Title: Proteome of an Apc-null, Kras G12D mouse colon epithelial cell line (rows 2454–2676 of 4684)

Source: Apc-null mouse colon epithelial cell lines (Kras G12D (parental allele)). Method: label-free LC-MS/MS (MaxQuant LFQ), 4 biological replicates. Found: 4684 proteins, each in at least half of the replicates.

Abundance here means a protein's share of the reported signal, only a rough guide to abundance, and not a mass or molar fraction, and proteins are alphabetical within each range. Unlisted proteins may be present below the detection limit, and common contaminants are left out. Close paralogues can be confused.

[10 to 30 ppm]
- Abcf3 – ATP-binding cassette sub-family F member 3
- Abhd12 – Lysophosphatidylserine lipase ABHD12
- Abr – Active breakpoint cluster region-related protein
- Acadm – Medium-chain specific acyl-CoA dehydrogenase, mitochondrial
- Acyp1 – Acylphosphatase-1
- Adam10 – Disintegrin and metalloproteinase domain-containing protein 10
- Adpgk – ADP-dependent glucokinase
- Agap3 – Arf-GAP with GTPase, ANK repeat and PH domain-containing protein 3
- Ak3 – GTP:AMP phosphotransferase AK3, mitochondrial
- Akap13 – A-kinase anchor protein 13
- Akt1s1 – Proline-rich AKT1 substrate 1
- Aktip – AKT-interacting protein
- Alg5 – Dolichyl-phosphate beta-glucosyltransferase
- Alkbh5 – RNA demethylase ALKBH5
- Ampd2 – AMP deaminase 2
- Ankrd52 – Serine/threonine-protein phosphatase 6 regulatory ankyrin repeat subunit C
- Apoo – MICOS complex subunit Mic26
- Arhgef5 – Rho guanine nucleotide exchange factor 5
- Armc8 – Armadillo repeat-containing protein 8
- Ascc3 – Activating signal cointegrator 1 complex subunit 3
- Atp11a – Phospholipid-transporting ATPase IH
- Aurka – Aurora kinase A
- Bag2 – BAG family molecular chaperone regulator 2
- Bccip – BRCA2 and CDKN1A-interacting protein
- Bin1 – Myc box-dependent-interacting protein 1
- Bpnt2 – Golgi-resident adenosine 3',5'-bisphosphate 3'-phosphatase
- Brcc3 – Lys-63-specific deubiquitinase BRCC36
- Brd2 – Bromodomain-containing protein 2
- Brd3 – Bromodomain-containing protein 3
- Brox – BRO1 domain-containing protein BROX
- Cav2 – Caveolin-2
- Cavin3 – Caveolae-associated protein 3
- Ccar2 – Cell cycle and apoptosis regulator protein 2
- Cdc73 – Parafibromin
- Cdca8 – Borealin
- Cdk7 – Cyclin-dependent kinase 7
- Chka – Choline kinase alpha
- Chmp2b – Charged multivesicular body protein 2b
- Chtop – Chromatin target of PRMT1 protein
- Cisd1 – CDGSH iron-sulfur domain-containing protein 1
- Cnot11 – CCR4-NOT transcription complex subunit 11
- Cnot2 – CCR4-NOT transcription complex subunit 2
- Cnp – 2',3'-cyclic-nucleotide 3'-phosphodiesterase
- Cpd – Carboxypeptidase D
- Cpe – Carboxypeptidase E
- Creld2 – Protein disulfide isomerase Creld2
- Cryzl1 – Quinone oxidoreductase-like protein 1
- Ctu2 – Cytoplasmic tRNA 2-thiolation protein 2
- Cuta – Protein CutA
- Cwc22 – Pre-mRNA-splicing factor CWC22 homolog
- Cwc27 – Spliceosome-associated protein CWC27 homolog
- Cyb5r1 – NADH-cytochrome b5 reductase 1
- Ddx49 – Probable ATP-dependent RNA helicase DDX49
- Derpc – Decreased expression in renal and prostate cancer protein
- Dnaja3 – DnaJ homolog subfamily A member 3, mitochondrial
- Dnajc10 – DnaJ homolog subfamily C member 10
- Dnajc3 – DnaJ homolog subfamily C member 3
- Dnmbp – Dynamin-binding protein
- Dock1 – Dedicator of cytokinesis protein 1
- Ect2 – Protein ECT2
- Eepd1 – Endonuclease/exonuclease/phosphatase family domain-containing protein 1
- Ehmt1 – Histone-lysine N-methyltransferase EHMT1
- Eif2d – Eukaryotic translation initiation factor 2D
- Eif4g3 – Eukaryotic translation initiation factor 4 gamma 3
- Elp2 – Elongator complex protein 2
- Eno3 – Beta-enolase
- Ermp1 – Endoplasmic reticulum metallopeptidase 1
- Esf1 – ESF1 homolog
- Exoc7 – Exocyst complex component 7
- Fads2 – Acyl-CoA 6-desaturase
- Fads3 – Fatty acid desaturase 3
- Fam50a – Protein FAM50A
- Fbp2 – Fructose-1,6-bisphosphatase isozyme 2
- Fgd3 – FYVE, RhoGEF and PH domain-containing protein 3
- FRRS1 – Ferric-chelate reductase 1
- Gatd1 – Glutamine amidotransferase-like class 1 domain-containing protein 1
- Gcsh – Glycine cleavage system H protein, mitochondrial
- Git1 – ARF GTPase-activating protein GIT1
- Glyr1 – Cytokine-like nuclear factor N-PAC
- Gnl3l – Guanine nucleotide-binding protein-like 3-like protein
- Golim4 – Golgi integral membrane protein 4
- Gpa33 – Cell surface A33 antigen
- Gpx2 – Glutathione peroxidase 2
- Grb7 – Growth factor receptor-bound protein 7
- Gtf2f2 – General transcription factor IIF subunit 2
- Gtf3c1 – General transcription factor 3C polypeptide 1
- Gusb – Beta-glucuronidase
- H2bu2/H2bc26/H2bc21 – H2B.U histone 2
- Heatr5a – HEAT repeat-containing protein 5A
- Hook2 – Protein Hook homolog 2
- Htt – Huntingtin
- Ift25 – Intraflagellar transport protein 25 homolog
- Imp3 – U3 small nucleolar ribonucleoprotein protein IMP3
- Inpp4b – Type II inositol 3,4-bisphosphate 4-phosphatase
- Irf2bp1 – Interferon regulatory factor 2-binding protein 1
- Irf2bpl – Probable E3 ubiquitin-protein ligase IRF2BPL
- Jmjd6 – Bifunctional arginine demethylase and lysyl-hydroxylase JMJD6
- Lacc1 – Purine nucleoside phosphorylase LACC1
- Lamtor2 – Ragulator complex protein LAMTOR2
- Lgalsl – Galectin-related protein
- Llgl2 – LLGL scribble cell polarity complex component 2
- Loxl4 – Lysyl oxidase homolog 4
- Lrpap1 – Alpha-2-macroglobulin receptor-associated protein
- Lsm12 – Protein LSM12
- Lsm14b – Protein LSM14 homolog B
- Lxn – Latexin
- Map2k3 – Dual specificity mitogen-activated protein kinase kinase 3
- Med1 – Mediator of RNA polymerase II transcription subunit 1
- Mesd – LRP chaperone MESD
- Met – Hepatocyte growth factor receptor
- Mettl1 – tRNA (guanine-N(7)-)-methyltransferase
- Mix23 – Protein MIX23
- Mocs3 – Adenylyltransferase and sulfurtransferase MOCS3
- Mrpl4 – Large ribosomal subunit protein uL4m
- Mrpl46 – Large ribosomal subunit protein mL46
- Mrps2 – Small ribosomal subunit protein uS2m
- Mrps23 – Small ribosomal subunit protein mS23
- Mtfr1l – Mitochondrial fission regulator 1-like
- Mvb12a – Multivesicular body subunit 12A
- Napg – Gamma-soluble NSF attachment protein
- Ndufa13 – NADH dehydrogenase [ubiquinone] 1 alpha subcomplex subunit 13
- Ndufa6 – NADH dehydrogenase [ubiquinone] 1 alpha subcomplex subunit 6
- Ndufab1 – Acyl carrier protein, mitochondrial
- Ndufb5 – NADH dehydrogenase [ubiquinone] 1 beta subcomplex subunit 5, mitochondrial
- Ndufb7 – NADH dehydrogenase [ubiquinone] 1 beta subcomplex subunit 7
- Ndufs2 – NADH dehydrogenase [ubiquinone] iron-sulfur protein 2, mitochondrial
- Nfu1 – NFU1 iron-sulfur cluster scaffold homolog, mitochondrial
- Ngdn – Neuroguidin
- Nmral1 – NmrA-like family domain-containing protein 1
- Noc3l – Nucleolar complex protein 3 homolog
- Nqo2 – Ribosyldihydronicotinamide dehydrogenase [quinone]
- Nrp1 – Neuropilin-1
- Nt5c3a – Cytosolic 5'-nucleotidase 3A
- Nt5dc3 – 5'-nucleotidase domain-containing protein 3
- Ntmt1 – N-terminal Xaa-Pro-Lys N-methyltransferase 1
- Nup58 – Nucleoporin p58/p45
- Pals2 – Protein PALS2
- Pam16 – Mitochondrial import inner membrane translocase subunit TIM16
- Pard3 – Partitioning defective 3 homolog
- Pard6b – Partitioning defective 6 homolog beta
- Pbk – Lymphokine-activated killer T-cell-originated protein kinase
- Pcid2 – PCI domain-containing protein 2
- Pcyox1 – Prenylcysteine oxidase 1
- Pcyt1a/Pcyt1b – Choline-phosphate cytidylyltransferase A
- Pdzd11 – PDZ domain-containing protein 11
- Pex19 – Peroxisomal biogenesis factor 19
- Phldb1 – Pleckstrin homology-like domain family B member 1
- Pi4k2a – Phosphatidylinositol 4-kinase type 2-alpha
- Plaur – Urokinase plasminogen activator surface receptor
- Plbd2 – Putative phospholipase B-like 2
- Plcd3 – 1-phosphatidylinositol 4,5-bisphosphate phosphodiesterase delta-3
- Pmm2 – Phosphomannomutase 2
- Pnpt1 – Polyribonucleotide nucleotidyltransferase 1, mitochondrial
- Polr1g – DNA-directed RNA polymerase I subunit RPA34
- Ppa2 – Inorganic pyrophosphatase 2, mitochondrial
- Ppie – Peptidyl-prolyl cis-trans isomerase E
- Ppil1 – Peptidyl-prolyl cis-trans isomerase-like 1
- Ppil3 – Peptidyl-prolyl cis-trans isomerase-like 3
- Ppp4r1 – Serine/threonine-protein phosphatase 4 regulatory subunit 1
- Preb – Guanine nucleotide-exchange factor SEC12
- Prp4k – Serine/threonine-protein kinase PRP4 homolog
- Prune1 – Exopolyphosphatase PRUNE1
- Psmg3 – Proteasome assembly chaperone 3
- Pspc1 – Paraspeckle component 1
- Qtrt1 – Queuine tRNA-ribosyltransferase catalytic subunit 1
- Rab34 – Ras-related protein Rab-34
- Rbpms – RNA-binding protein with multiple splicing
- Rbx1 – E3 ubiquitin-protein ligase RBX1
- Rcor1/Rcor3 – REST corepressor 1
- Rdh10 – Retinol dehydrogenase 10
- Reps1 – RalBP1-associated Eps domain-containing protein 1
- Rhot1 – Mitochondrial Rho GTPase 1
- Riox2 – Ribosomal oxygenase 2
- Rnf40 – E3 ubiquitin-protein ligase BRE1B
- Rpap3 – RNA polymerase II-associated protein 3
- Rtf1 – RNA polymerase-associated protein RTF1 homolog
- Scrn1 – Secernin-1
- Sec61g – Protein transport protein Sec61 subunit gamma
- Septin6 – Septin-6
- Sh3glb2 – Endophilin-B2
- Slc4a4 – Electrogenic sodium bicarbonate cotransporter 1
- Smap – Small acidic protein
- Smarcd2 – SWI/SNF-related matrix-associated actin-dependent regulator of chromatin subfamily D member 2
- Snrpb2 – U2 small nuclear ribonucleoprotein B''
- Snx4 – Sorting nexin-4
- Spart – Spartin
- Spcs1 – Signal peptidase complex subunit 1
- Stat3 – Signal transducer and activator of transcription 3
- Stk24 – Serine/threonine-protein kinase 24
- Stk3 – Serine/threonine-protein kinase 3
- Stn1 – CST complex subunit STN1
- Strn – Striatin
- Strn4 – Striatin-4
- Supt4h1b/Supt4h1a – Transcription elongation factor SPT4-B
- Surf6 – Surfeit locus protein 6
- Swi5 – DNA repair protein SWI5 homolog
- Tacstd2 – Tumor-associated calcium signal transducer 2
- Tcf25 – Ribosome quality control complex subunit TCF25
- Tex10 – Testis-expressed protein 10
- Tmem11 – Transmembrane protein 11, mitochondrial
- Tom1l1 – TOM1-like protein 1
- Tp53bp1 – TP53-binding protein 1
- Tprg1l – Tumor protein p63-regulated gene 1-like protein
- Triobp – TRIO and F-actin-binding protein
- Trmt61a – tRNA (adenine(58)-N(1))-methyltransferase catalytic subunit TRMT61A
- Ube2q1 – Ubiquitin-conjugating enzyme E2 Q1
- Ubl5 – Ubiquitin-like protein 5
- Ufsp2 – Ufm1-specific protease 2
- Unc13d – Protein unc-13 homolog D
- Uqcrb – Cytochrome b-c1 complex subunit 7
- Uqcrq – Cytochrome b-c1 complex subunit 8
- Urod – Uroporphyrinogen decarboxylase
- Vps37b – Vacuolar protein sorting-associated protein 37B
- Vps51 – Vacuolar protein sorting-associated protein 51 homolog
- Vps53 – Vacuolar protein sorting-associated protein 53 homolog
- Vti1b – Vesicle transport through interaction with t-SNAREs homolog 1B
- Vwa5a – von Willebrand factor A domain-containing protein 5A
- Wapl – Wings apart-like protein homolog
- Wwp2 – NEDD4-like E3 ubiquitin-protein ligase WWP2
- Ylpm1 – YLP motif-containing protein 1
- Zc3h4 – Zinc finger CCCH domain-containing protein 4
- Zdhhc5 – Palmitoyltransferase ZDHHC5
- Znf638 – Zinc finger protein 638